Title: Drosophila melanogaster Sgf29, SAGA-associated factor 29kDa

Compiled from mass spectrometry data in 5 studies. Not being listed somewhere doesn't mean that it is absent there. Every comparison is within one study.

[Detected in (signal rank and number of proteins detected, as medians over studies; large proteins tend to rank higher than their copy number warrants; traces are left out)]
• prepupa; #1900 of 6900 (1 study)
• larva; #2400 of 5000 (1 study)

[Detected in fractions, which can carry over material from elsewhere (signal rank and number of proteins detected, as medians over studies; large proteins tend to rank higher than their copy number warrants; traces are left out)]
• embryo, nuclear matrix; #220 of 1300 (1 study)
• embryo, nucleus; #940 of 3600 (1 study)

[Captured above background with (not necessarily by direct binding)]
• DNA pull-downs of in vitro assembled chromatin from Drosophila melanogaster embryo extract incubated with adult head nuclear extract; meta-loop anchor L34_A39 DNA vs control DNA pull-down: 2.4× (n=3)
• nuclear extracts of Drosophila S2 cells; hangover-FLAG anti-FLAG IP vs untagged control anti-FLAG IP: quantified only in hangover-FLAG IP (n=3)